== Effect of T cell-specific Cct8 deletion on the proteome of resting mouse naive CD4 T cells ==

The CCT chaperonin, built from eight subunits, folds cytoskeletal proteins such as actin and tubulin as well as many other clients. Naive CD4 T cells were sorted from lymph nodes of mice lacking Cct8 in T cells (Cd4-Cre) and of wild-type mice and compared at rest.

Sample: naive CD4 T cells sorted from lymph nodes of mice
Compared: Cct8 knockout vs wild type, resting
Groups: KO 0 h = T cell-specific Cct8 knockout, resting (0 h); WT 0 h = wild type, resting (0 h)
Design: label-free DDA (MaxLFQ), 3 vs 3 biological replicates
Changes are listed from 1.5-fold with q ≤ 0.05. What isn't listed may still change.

Of 1661 proteins compared, 16 were higher and 62 lower in “KO 0 h” than in “WT 0 h”.

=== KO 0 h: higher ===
Antiviral innate immune response effector IFIT1 (Ifit1) [Q64282]: 4.5-fold, 3/3 agree; UMP-CMP kinase 2, mitochondrial (Cmpk2) [Q3U5Q7]: 4.4-fold, 3/3 agree; Cytosolic acyl coenzyme A thioester hydrolase (Acot7) [Q91V12]: 3.7-fold, 3/3 agree; Gelsolin (Gsn) [P13020]: 2.7-fold, 3/3 agree; Cysteine and glycine-rich protein 1 (Csrp1) [P97315]: 2.5-fold, 3/3 agree; Z-DNA-binding protein 1 (Zbp1) [Q9QY24]: 2.5-fold, 3/3 agree; Creatine kinase B-type (Ckb) [Q04447]: 2.3-fold, 3/3 agree; L-lactate dehydrogenase B chain (Ldhb) [P16125]: 2.2-fold, 3/3 agree; Sorting nexin-6 (Snx6) [Q6P8X1]: 2.1-fold, 3/3 agree; Protein mono-ADP-ribosyltransferase PARP3 (Parp3) [Q3ULW8]: 1.9-fold, 3/3 agree; Signal transducer and activator of transcription 1 (Stat1) [P42225]: 1.9-fold, 3/3 agree; UMP-CMP kinase (Cmpk1) [Q9DBP5]: 1.7-fold, 3/3 agree; Histone H2AX (H2ax) [P27661]: 1.7-fold, 3/3 agree; RNA-binding protein FUS (Fus) [P56959]: 1.7-fold, 3/3 agree; Testin (Tes) [P47226]: 1.6-fold, 3/3 agree; D-3-phosphoglycerate dehydrogenase (Phgdh) [Q61753]: 1.6-fold, 3/3 agree.

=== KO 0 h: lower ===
T-complex protein 1 subunit epsilon (Cct5) [P80316]: 8.1-fold, 3/3 agree; T-complex protein 1 subunit zeta (Cct6a) [P80317]: 6.8-fold, 3/3 agree; Succinate--CoA ligase [GDP-forming] subunit beta, mitochondrial (Suclg2) [Q9Z2I8]: 5.7-fold, 3/3 agree; T-complex protein 1 subunit delta (Cct4) [P80315]: 5.6-fold, 3/3 agree; T-complex protein 1 subunit eta (Cct7) [P80313]: 4.9-fold, 3/3 agree; T-complex protein 1 subunit theta (Cct8) [P42932]: 4.8-fold, 3/3 agree; Striatin (Strn) [O55106]: 4.6-fold, 2/2 agree; T-complex protein 1 subunit gamma (Cct3) [P80318]: 4.5-fold, 3/3 agree; Monofunctional C1-tetrahydrofolate synthase, mitochondrial (Mthfd1l) [Q3V3R1]: 4.3-fold, 3/3 agree; Inorganic pyrophosphatase 2, mitochondrial (Ppa2) [Q91VM9]: 4.2-fold, 2/2 agree; Tubulin beta-5 chain (Tubb5) [P99024]: 4.1-fold, 3/3 agree; Glycerol-3-phosphate dehydrogenase, mitochondrial (Gpd2) [Q64521]: 4-fold, 3/3 agree; Enoyl-CoA delta isomerase 1, mitochondrial (Eci1) [P42125]: 4-fold, 2/2 agree.
Tubulin alpha-1A chain (Tuba1a/Tuba3a/Tuba8) [P68369]: 4-fold, 3/3 agree; Methionine aminopeptidase 2 (Metap2) [O08663]: 3.9-fold, 2/2 agree; T-complex protein 1 subunit alpha (Tcp1) [P11983]: 3.5-fold, 3/3 agree; NADH dehydrogenase [ubiquinone] iron-sulfur protein 2, mitochondrial (Ndufs2) [Q91WD5]: 3.4-fold, 3/3 agree; Superoxide dismutase [Mn], mitochondrial (Sod2) [P09671]: 3.1-fold, 2/2 agree; Acyl-coenzyme A thioesterase 2, mitochondrial (Acot2) [Q9QYR9]: 3.1-fold, 3/3 agree; Sideroflexin-3 (Sfxn3) [Q91V61]: 2.9-fold, 3/3 agree; Leucine-rich PPR motif-containing protein, mitochondrial (Lrpprc) [Q6PB66]: 2.9-fold, 3/3 agree; Glutamate dehydrogenase 1, mitochondrial (Glud1) [P26443]: 2.8-fold, 3/3 agree; T-complex protein 1 subunit beta (Cct2) [P80314]: 2.6-fold, 3/3 agree; Transgelin-2 (Tagln2) [Q9WVA4]: 2.5-fold, 3/3 agree; [Pyruvate dehydrogenase (acetyl-transferring)] kinase isozyme 1, mitochondrial (Pdk1) [Q8BFP9]: 2.4-fold, 3/3 agree; NAD-dependent malic enzyme, mitochondrial (Me2) [Q99KE1]: 2.4-fold, 3/3 agree.
Mitochondrial import inner membrane translocase subunit TIM44 (Timm44) [O35857]: 2.3-fold, 3/3 agree; Coronin-7 (Coro7) [Q9D2V7]: 2.3-fold, 2/2 agree; NADH dehydrogenase [ubiquinone] 1 alpha subcomplex subunit 10, mitochondrial (Ndufa10) [Q99LC3]: 2.3-fold, 3/3 agree; Tubulin beta-4B chain (Tubb4b/Tubb4a) [P68372]: 2.3-fold, 3/3 agree; 2-oxoglutarate dehydrogenase complex component E1 (Ogdh) [Q60597]: 2.2-fold, 3/3 agree; Argininosuccinate synthase (Ass1) [P16460]: 2.2-fold, 3/3 agree; Gasdermin-A (Gsdma/Gsdma2/Gsdma3) [Q9EST1]: 2.2-fold, 3/3 agree; Mitochondrial import inner membrane translocase subunit Tim13 (Timm13) [P62075]: 2.2-fold, 3/3 agree; Mitochondrial import receptor subunit TOM70 (Tomm70) [Q9CZW5]: 2.2-fold, 3/3 agree; MICOS complex subunit Mic60 (Immt) [Q8CAQ8]: 2.2-fold, 3/3 agree; Elongation factor Tu, mitochondrial (Tufm) [Q8BFR5]: 2.1-fold, 3/3 agree; Non-selective voltage-gated ion channel VDAC3 (Vdac3) [Q60931]: 2-fold, 2/2 agree; Succinate dehydrogenase [ubiquinone] iron-sulfur subunit, mitochondrial (Sdhb) [Q9CQA3]: 2-fold, 3/3 agree.
Prohibitin-2 (Phb2) [O35129]: 2-fold, 3/3 agree; Cytochrome b-c1 complex subunit 1, mitochondrial (Uqcrc1) [Q9CZ13]: 2-fold, 3/3 agree; ADP/ATP translocase 1 (Slc25a4) [P48962]: 1.9-fold, 3/3 agree; Citrate synthase, mitochondrial (Cs) [Q9CZU6]: 1.9-fold, 3/3 agree; Aspartate aminotransferase, mitochondrial (Got2) [P05202]: 1.9-fold, 3/3 agree; Enoyl-CoA hydratase, mitochondrial (Echs1) [Q8BH95]: 1.8-fold, 3/3 agree; Long-chain specific acyl-CoA dehydrogenase, mitochondrial (Acadl) [P51174]: 1.8-fold, 3/3 agree; ATP synthase F(0) complex subunit f, mitochondrial (Atp5mf) [P56135]: 1.8-fold, 3/3 agree; Electrogenic aspartate/glutamate antiporter SLC25A12, mitochondrial (Slc25a12) [Q8BH59]: 1.8-fold, 3/3 agree; 3-ketoacyl-CoA thiolase, mitochondrial (Acaa2) [Q8BWT1]: 1.8-fold, 3/3 agree; Solute carrier family 25 member 3 (Slc25a3) [Q8VEM8]: 1.8-fold, 3/3 agree; Cytochrome b-c1 complex subunit 2, mitochondrial (Uqcrc2) [Q9DB77]: 1.8-fold, 3/3 agree; Acetyl-CoA acetyltransferase, mitochondrial (Acat1) [Q8QZT1]: 1.8-fold, 3/3 agree.
Cytochrome c oxidase subunit 4 isoform 1, mitochondrial (Cox4i1) [P19783]: 1.7-fold, 3/3 agree; Malate dehydrogenase, mitochondrial (Mdh2) [P08249]: 1.7-fold, 3/3 agree; ATP synthase F(1) complex catalytic subunit beta, mitochondrial (Atp5f1b) [P56480]: 1.7-fold, 3/3 agree; ATP synthase peripheral stalk subunit OSCP, mitochondrial (Atp5po) [Q9DB20]: 1.7-fold, 3/3 agree; Isocitrate dehydrogenase [NADP], mitochondrial (Idh2) [P54071]: 1.7-fold, 3/3 agree; ADP/ATP translocase 2 (Slc25a5) [P51881]: 1.6-fold, 3/3 agree; 60 kDa heat shock protein, mitochondrial (Hspd1) [P63038]: 1.6-fold, 3/3 agree; Stress-70 protein, mitochondrial (Hspa9) [P38647]: 1.6-fold, 3/3 agree; ATP synthase F(1) complex subunit alpha, mitochondrial (Atp5f1a) [Q03265]: 1.5-fold, 3/3 agree; Nucleolar protein 56 (Nop56) [Q9D6Z1]: 1.5-fold, 3/3 agree.

CCT subunits and tubulins fall together, and many mitochondrial proteins (Suclg2, Ndufs2, Sod2, Cs, Idh2, Immt) are lower. Interferon-inducible proteins such as Ifit1, Cmpk2, Zbp1 and Stat1 are higher in knockout cells. Because the knockout mice are lymphopenic, some differences may reflect the altered state of the surviving T cells rather than a direct effect of CCT loss.